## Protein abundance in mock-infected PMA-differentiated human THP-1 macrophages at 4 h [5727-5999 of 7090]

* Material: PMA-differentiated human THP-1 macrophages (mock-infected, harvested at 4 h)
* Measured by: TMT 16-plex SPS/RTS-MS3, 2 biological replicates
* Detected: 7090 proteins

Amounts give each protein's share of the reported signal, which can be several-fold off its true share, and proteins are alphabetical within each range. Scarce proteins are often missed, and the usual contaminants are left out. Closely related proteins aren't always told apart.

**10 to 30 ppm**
* ABCC10 ATP-binding cassette sub-family C member 10 [Q5T3U5]
* ABCD4 Lysosomal cobalamin transporter ABCD4 [O14678]
* ABT1 Activator of basal transcription 1 [Q9ULW3]
* ACD Adrenocortical dysplasia protein homolog [Q96AP0]
* ACOT1 Acyl-coenzyme A thioesterase 1 [Q86TX2]
* ACTR6 Actin-related protein 6 [Q9GZN1]
* ADGRE2 Adhesion G protein-coupled receptor E2 [Q9UHX3]
* ADGRL2 Adhesion G protein-coupled receptor L2 [O95490]
* AGA N(4)-(beta-N-acetylglucosaminyl)-L-asparaginase [P20933]
* AGGF1 Angiogenic factor with G patch and FHA domains 1 [Q8N302]
* AHDC1 Transcription factor Gibbin [Q5TGY3]
* AIFM2 Ferroptosis suppressor protein 1 [Q9BRQ8]
* ALOX5 Polyunsaturated fatty acid 5-lipoxygenase [P09917]
* ANO10 Anoctamin-10 [Q9NW15]
* AP1G2 AP-1 complex subunit gamma-like 2 [O75843]
* AP5B1 AP-5 complex subunit beta-1 [Q2VPB7]
* ARHGEF17 Rho guanine nucleotide exchange factor 17 [Q96PE2]
* ARIH2 E3 ubiquitin-protein ligase ARIH2 [O95376]
* ARL13B ADP-ribosylation factor-like protein 13B [Q3SXY8]
* ARRDC1 Arrestin domain-containing protein 1 [Q8N5I2]
* ATG14 Beclin 1-associated autophagy-related key regulator [Q6ZNE5]
* ATP9A Probable phospholipid-transporting ATPase IIA [O75110]
* ATPAF1 ATP synthase mitochondrial F1 complex assembly factor 1 [Q5TC12]
* BCLAF3 BCLAF1 and THRAP3 family member 3 [A2AJT9]
* BLOC1S5 Biogenesis of lysosome-related organelles complex 1 subunit 5 [Q8TDH9]
* BRF1 Transcription factor IIIB 90 kDa subunit [Q92994]
* BRI3BP BRI3-binding protein [Q8WY22]
* BTBD1 BTB/POZ domain-containing protein 1 [Q9H0C5]
* C11orf68 UPF0696 protein C11orf68 [Q9H3H3]
* C2orf49 Ashwin [Q9BVC5]
* CAB39L Calcium-binding protein 39-like [Q9H9S4]
* CASC3 Protein CASC3 [O15234]
* CCDC124 Coiled-coil domain-containing protein 124 [Q96CT7]
* CCDC126 Coiled-coil domain-containing protein 126 [Q96EE4]
* CCDC59 Thyroid transcription factor 1-associated protein 26 [Q9P031]
* CCL20 C-C motif chemokine 20 [P78556]
* CCNH Cyclin-H [P51946]
* CD53 Leukocyte surface antigen CD53 [P19397]
* CD99L2 CD99 antigen-like protein 2 [Q8TCZ2]
* CDH2 Cadherin-2 [P19022]
* CDK4 Cyclin-dependent kinase 4 [P11802]
* CDKAL1 Threonylcarbamoyladenosine tRNA methylthiotransferase [Q5VV42]
* CENPL Centromere protein L [Q8N0S6]
* CENPU Centromere protein U [Q71F23]
* CEP192 Centrosomal protein of 192 kDa [Q8TEP8]
* CEP57L1 Centrosomal protein CEP57L1 [Q8IYX8]
* CEP76 Centrosomal protein of 76 kDa [Q8TAP6]
* CFAP20 Cilia- and flagella-associated protein 20 [Q9Y6A4]
* CHEK1 Serine/threonine-protein kinase Chk1 [O14757]
* CHLSN Protein cholesin [Q9BRJ6]
* CLP1 Polyribonucleotide 5'-hydroxyl-kinase Clp1 [Q92989]
* CNNM2 Metal transporter CNNM2 [Q9H8M5]
* CNOT10 CCR4-NOT transcription complex subunit 10 [Q9H9A5]
* COA4 Cytochrome c oxidase assembly factor 4 homolog, mitochondrial [Q9NYJ1]
* COMMD2 COMM domain-containing protein 2 [Q86X83]
* COP1 E3 ubiquitin-protein ligase COP1 [Q8NHY2]
* CPNE7 Copine-7 [Q9UBL6]
* CPS1 Carbamoyl-phosphate synthase [ammonia], mitochondrial [P31327]
* CRIP1 Cysteine-rich protein 1 [P50238]
* CTU1 Cytoplasmic tRNA 2-thiolation protein 1 [Q7Z7A3]
* CYTH3 Cytohesin-3 [O43739]
* DEGS1 Sphingolipid delta(4)-desaturase DES1 [O15121]
* DES Desmin [P17661]
* DPH1 2-(3-amino-3-carboxypropyl)histidine synthase subunit 1 [Q9BZG8]
* DPH7 Diphthine methyltransferase [Q9BTV6]
* EEF2K Eukaryotic elongation factor 2 kinase [O00418]
* ENGASE Cytosolic endo-beta-N-acetylglucosaminidase [Q8NFI3]
* ENTPD6 Ectonucleoside triphosphate diphosphohydrolase 6 [O75354]
* EPB41 Protein 4.1 [P11171]
* ERI1 3'-5' exoribonuclease 1 [Q8IV48]
* ETS1 Protein C-ets-1 [P14921]
* EYA3 Protein phosphatase EYA3 [Q99504]
* F3 Tissue factor [P13726]
* F8A1 40-kDa huntingtin-associated protein [P23610]
* FADD FAS-associated death domain protein [Q13158]
* FAM193A Protein FAM193A [P78312]
* FAM241A Uncharacterized protein FAM241A [Q8N8J7]
* FLI1 Friend leukemia integration 1 transcription factor [Q01543]
* FN1 Fibronectin [P02751]
* GABARAPL1 Gamma-aminobutyric acid receptor-associated protein-like 1 [Q9H0R8]
* GABARAPL2 Gamma-aminobutyric acid receptor-associated protein-like 2 [P60520]
* GALNT11 Polypeptide N-acetylgalactosaminyltransferase 11 [Q8NCW6]
* GDAP1 Ganglioside-induced differentiation-associated protein 1 [Q8TB36]
* GDPGP1 GDP-D-glucose phosphorylase 1 [Q6ZNW5]
* GEMIN2 Gem-associated protein 2 [O14893]
* GFER FAD-linked sulfhydryl oxidase ALR [P55789]
* GTF2H4 General transcription factor IIH subunit 4 [Q92759]
* GYG2 Glycogenin-2 [O15488]
* HAUS1 HAUS augmin-like complex subunit 1 [Q96CS2]
* HCFC2 Host cell factor 2 [Q9Y5Z7]
* HDAC10 Polyamine deacetylase HDAC10 [Q969S8]
* HMCES Abasic site processing protein HMCES [Q96FZ2]
* HOMER2 Homer protein homolog 2 [Q9NSB8]
* HSPBAP1 HSPB1-associated protein 1 [Q96EW2]
* HTRA2 Serine protease HTRA2, mitochondrial [O43464]
* IFITM10 Interferon-induced transmembrane protein 10 [A6NMD0]
* IFNGR1 Interferon gamma receptor 1 [P15260]
* IFT88 Intraflagellar transport protein 88 homolog [Q13099]
* INPP4B Inositol polyphosphate 4-phosphatase type II [O15327]
* IPCEF1 Interactor protein for cytohesin exchange factors 1 [Q8WWN9]
* IRF3 Interferon regulatory factor 3 [Q14653]
* JMY Junction-mediating and -regulatory protein [Q8N9B5]
* KAT6A Histone acetyltransferase KAT6A [Q92794]
* KGD4 Alpha-ketoglutarate dehydrogenase component 4 [P82909]
* KIAA1143 Uncharacterized protein KIAA1143 [Q96AT1]
* KIFC1 Kinesin-like protein KIFC1 [Q9BW19]
* KMO Kynurenine 3-monooxygenase [O15229]
* LCOR Ligand-dependent corepressor [Q96JN0]
* LDB1 LIM domain-binding protein 1 [Q86U70]
* LMF2 Lipase maturation factor 2 [Q9BU23]
* LMO4 LIM domain transcription factor LMO4 [P61968]
* LPIN3 Phosphatidate phosphatase LPIN3 [Q9BQK8]
* LRRC8E Volume-regulated anion channel subunit LRRC8E [Q6NSJ5]
* LSM3 U6 snRNA-associated Sm-like protein LSm3 [P62310]
* LZTR1 Leucine-zipper-like transcriptional regulator 1 [Q8N653]
* MAD2L2 Mitotic spindle assembly checkpoint protein MAD2B [Q9UI95]
* MAPK7 Mitogen-activated protein kinase 7 [Q13164]
* MAPK8 Mitogen-activated protein kinase 8 [P45983]
* MAPKAPK5 MAP kinase-activated protein kinase 5 [Q8IW41]
* MAST4 Microtubule-associated serine/threonine-protein kinase 4 [O15021]
* MBOAT1 Membrane-bound glycerophospholipid O-acyltransferase 1 [Q6ZNC8]
* MEAF6 Chromatin modification-related protein MEAF6 [Q9HAF1]
* MIEF1 Mitochondrial dynamics protein MIEF1 [Q9NQG6]
* MIEN1 Migration and invasion enhancer 1 [Q9BRT3]
* MMP2 72 kDa type IV collagenase [P08253]
* MRPL30 Large ribosomal subunit protein uL30m [Q8TCC3]
* MRPL35 Large ribosomal subunit protein bL35m [Q9NZE8]
* MTARC2 Mitochondrial amidoxime reducing component 2 [Q969Z3]
* NADK NAD kinase [O95544]
* NCAPH2 Condensin-2 complex subunit H2 [Q6IBW4]
* NDST2 Bifunctional heparan sulfate N-deacetylase/N-sulfotransferase 2 [P52849]
* NDUFA2 NADH dehydrogenase [ubiquinone] 1 alpha subcomplex subunit 2 [O43678]
* NDUFS7 NADH dehydrogenase [ubiquinone] iron-sulfur protein 7, mitochondrial [O75251]
* NEK1 Serine/threonine-protein kinase Nek1 [Q96PY6]
* NEK3 Serine/threonine-protein kinase Nek3 [P51956]
* NOCT Nocturnin [Q9UK39]
* NRBP2 Nuclear receptor-binding protein 2 [Q9NSY0]
* NRG1 Pro-neuregulin-1, membrane-bound isoform [Q02297]
* NUDT19 Acyl-coenzyme A diphosphatase NUDT19 [A8MXV4]
* OGFOD1 Prolyl 3-hydroxylase OGFOD1 [Q8N543]
* OSTM1 Osteopetrosis-associated transmembrane protein 1 [Q86WC4]
* OXNAD1 Oxidoreductase NAD-binding domain-containing protein 1 [Q96HP4]
* PACS2 Phosphofurin acidic cluster sorting protein 2 [Q86VP3]
* PBK Lymphokine-activated killer T-cell-originated protein kinase [Q96KB5]
* PCBD1 Pterin-4-alpha-carbinolamine dehydratase [P61457]
* PCGF1 Polycomb group RING finger protein 1 [Q9BSM1]
* PCMTD1 Protein-L-isoaspartate O-methyltransferase domain-containing protein 1 [Q96MG8]
* PDE1B Dual specificity calcium/calmodulin-dependent 3',5'-cyclic nucleotide phosphodiesterase 1B [Q01064]
* PHF10 PHD finger protein 10 [Q8WUB8]
* PHF23 PHD finger protein 23 [Q9BUL5]
* PIGU GPI-anchor transamidase component PIGU [Q9H490]
* PITHD1 PITH domain-containing protein 1 [Q9GZP4]
* PITPNM2 Membrane-associated phosphatidylinositol transfer protein 2 [Q9BZ72]
* PJA2 E3 ubiquitin-protein ligase Praja-2 [O43164]
* PLSCR1 Phospholipid scramblase 1 [O15162]
* PNPLA4 Patatin-like phospholipase domain-containing protein 4 [P41247]
* POLD3 DNA polymerase delta subunit 3 [Q15054]
* POLR2D DNA-directed RNA polymerase II subunit RPB4 [O15514]
* POM121C Nuclear envelope pore membrane protein POM 121C [A8CG34]
* POSTN Periostin [Q15063]
* PPP1R12C Protein phosphatase 1 regulatory subunit 12C [Q9BZL4]
* PPP1R3D Protein phosphatase 1 regulatory subunit 3D [O95685]
* PPP2R2D Serine/threonine-protein phosphatase 2A 55 kDa regulatory subunit B delta isoform [Q66LE6]
* PRAMEF18 PRAME family member 18 [Q5VWM3]
* PRPF38A Pre-mRNA-splicing factor 38A [Q8NAV1]
* PRPSAP2 Phosphoribosyl pyrophosphate synthase-associated protein 2 [O60256]
* PTMS Parathymosin [P20962]
* PUS10 tRNA pseudouridine synthase Pus10 [Q3MIT2]
* R3HCC1 R3H and coiled-coil domain-containing protein 1 [Q9Y3T6]
* RABIF Guanine nucleotide exchange factor MSS4 [P47224]
* RASSF5 Ras association domain-containing protein 5 [Q8WWW0]
* RBFOX2 RNA binding protein fox-1 homolog 2 [O43251]
* RCCD1 RCC1 domain-containing protein 1 [A6NED2]
* RECK Reversion-inducing cysteine-rich protein with Kazal motifs [O95980]
* RFXANK DNA-binding protein RFXANK [O14593]
* RNASEH2C Ribonuclease H2 subunit C [Q8TDP1]
* RNF10 E3 ubiquitin-protein ligase RNF10 [Q8N5U6]
* RNF114 E3 ubiquitin-protein ligase RNF114 [Q9Y508]
* RNF146 E3 ubiquitin-protein ligase RNF146 [Q9NTX7]
* RNF220 E3 ubiquitin-protein ligase RNF220 [Q5VTB9]
* RNF8 E3 ubiquitin-protein ligase RNF8 [O76064]
* RPGR X-linked retinitis pigmentosa GTPase regulator [Q92834]
* RPP14 Ribonuclease P protein subunit p14 [O95059]
* RUNDC1 RUN domain-containing protein 1 [Q96C34]
* RUNX3 Runt-related transcription factor 3 [Q13761]
* RUSC2 AP-4 complex accessory subunit RUSC2 [Q8N2Y8]
* SASH3 SAM and SH3 domain-containing protein 3 [O75995]
* SBF2 Myotubularin-related protein 13 [Q86WG5]
* SDHAF2 Succinate dehydrogenase assembly factor 2, mitochondrial [Q9NX18]
* SDHAF4 Succinate dehydrogenase assembly factor 4, mitochondrial [Q5VUM1]
* SDR39U1 Epimerase family protein SDR39U1 [Q9NRG7]
* SENP6 Sentrin-specific protease 6 [Q9GZR1]
* SENP7 Sentrin-specific protease 7 [Q9BQF6]
* SERPINE2 Glia-derived nexin [P07093]
* SETD5 Histone-lysine N-methyltransferase SETD5 [Q9C0A6]
* SGTB Small glutamine-rich tetratricopeptide repeat-containing protein beta [Q96EQ0]
* SHQ1 Protein SHQ1 homolog [Q6PI26]
* SIRT1 NAD-dependent protein deacetylase sirtuin-1 [Q96EB6]
* SLBP Histone RNA hairpin-binding protein [Q14493]
* SLC1A4 Neutral amino acid transporter A [P43007]
* SLC2A14 Solute carrier family 2, facilitated glucose transporter member 14 [Q8TDB8]
* SLC2A3 Solute carrier family 2, facilitated glucose transporter member 3 [P11169]
* SLC30A5 Proton-coupled zinc antiporter SLC30A5 [Q8TAD4]
* SLC30A7 Zinc transporter 7 [Q8NEW0]
* SLC35E1 Solute carrier family 35 member E1 [Q96K37]
* SMCR8 Guanine nucleotide exchange protein SMCR8 [Q8TEV9]
* SMURF1 E3 ubiquitin-protein ligase SMURF1 [Q9HCE7]
* SMURF2 E3 ubiquitin-protein ligase SMURF2 [Q9HAU4]
* SNAPC3 snRNA-activating protein complex subunit 3 [Q92966]
* SNX16 Sorting nexin-16 [P57768]
* SNX33 Sorting nexin-33 [Q8WV41]
* SORBS3 Vinexin [O60504]
* SPHK1 Sphingosine kinase 1 [Q9NYA1]
* SPN Leukosialin [P16150]
* SSX2IP Afadin- and alpha-actinin-binding protein [Q9Y2D8]
* STARD3 StAR-related lipid transfer protein 3 [Q14849]
* STAT5B Signal transducer and activator of transcription 5B [P51692]
* STEAP3 Metalloreductase STEAP3 [Q658P3]
* STEEP1 STING ER exit protein [Q9H5V9]
* STK40 Serine/threonine-protein kinase 40 [Q8N2I9]
* STX16 Syntaxin-16 [O14662]
* STX4 Syntaxin-4 [Q12846]
* STX8 Syntaxin-8 [Q9UNK0]
* STXBP5L Syntaxin-binding protein 5-like [Q9Y2K9]
* SUFU Suppressor of fused homolog [Q9UMX1]
* SYNJ2BP Synaptojanin-2-binding protein [P57105]
* SZRD1 SUZ RNA-binding domain-containing [Q7Z422]
* TAF1B TATA box-binding protein-associated factor RNA polymerase I subunit B [Q53T94]
* TAF3 Transcription initiation factor TFIID subunit 3 [Q5VWG9]
* TBC1D12 TBC1 domain family member 12 [O60347]
* TDRKH Tudor and KH domain-containing protein [Q9Y2W6]
* TENT2 Poly(A) RNA polymerase GLD2 [Q6PIY7]
* TENT5A Terminal nucleotidyltransferase 5A [Q96IP4]
* TICAM1 TIR domain-containing adapter molecule 1 [Q8IUC6]
* TIMP2 Metalloproteinase inhibitor 2 [P16035]
* TLE3 Transducin-like enhancer protein 3 [Q04726]
* TLK2 Serine/threonine-protein kinase tousled-like 2 [Q86UE8]
* TLL2 Tolloid-like protein 2 [Q9Y6L7]
* TMEM126A Transmembrane protein 126A [Q9H061]
* TMUB1 Transmembrane and ubiquitin-like domain-containing protein 1 [Q9BVT8]
* TNFAIP8L2 Tumor necrosis factor alpha-induced protein 8-like protein 2 [Q6P589]
* TNIP2 TNFAIP3-interacting protein 2 [Q8NFZ5]
* TNKS Poly [ADP-ribose] polymerase tankyrase-1 [O95271]
* TPBG Trophoblast glycoprotein [Q13641]
* TRIM16 Tripartite motif-containing protein 16 [O95361]
* TRIM41 E3 ubiquitin-protein ligase TRIM41 [Q8WV44]
* TRMT61A tRNA (adenine(58)-N(1))-methyltransferase catalytic subunit TRMT61A [Q96FX7]
* TRPT1 tRNA 2'-phosphotransferase 1 [Q86TN4]
* TSPYL1 Testis-specific Y-encoded-like protein 1 [Q9H0U9]
* TTC33 Tetratricopeptide repeat protein 33 [Q6PID6]
* TTN Titin [Q8WZ42]
* TUBGCP5 Gamma-tubulin complex component 5 [Q96RT8]
* UBE2A Ubiquitin-conjugating enzyme E2 A [P49459]
* UBE2E1 Ubiquitin-conjugating enzyme E2 E1 [P51965]
* ULK1 Serine/threonine-protein kinase ULK1 [O75385]
* UVSSA UV-stimulated scaffold protein A [Q2YD98]
* VAMP4 Vesicle-associated membrane protein 4 [O75379]
* VARS2 Valine--tRNA ligase, mitochondrial [Q5ST30]
* VAT1L Synaptic vesicle membrane protein VAT-1 homolog-like [Q9HCJ6]
* WASF1 Actin-binding protein WASF1 [Q92558]
* WDR41 WD repeat-containing protein 41 [Q9HAD4]
* WDR46 WD repeat-containing protein 46 [O15213]
* WDR59 GATOR2 complex protein WDR59 [Q6PJI9]
* YIF1B Protein YIF1B [Q5BJH7]
* ZBTB7A Zinc finger and BTB domain-containing protein 7A [O95365]
* ZDHHC3 Palmitoyltransferase ZDHHC3 [Q9NYG2]
* ZER1 Protein zer-1 homolog [Q7Z7L7]
* ZFHX3 Zinc finger homeobox protein 3 [Q15911]
* ZNF143 Zinc finger protein 143 [P52747]
* ZNF280D Zinc finger protein 280D [Q6N043]
* ZNF609 Zinc finger protein 609 [O15014]
* ZNF684 Zinc finger protein 684 [Q5T5D7]
* ZNRD2 Protein ZNRD2 [O60232]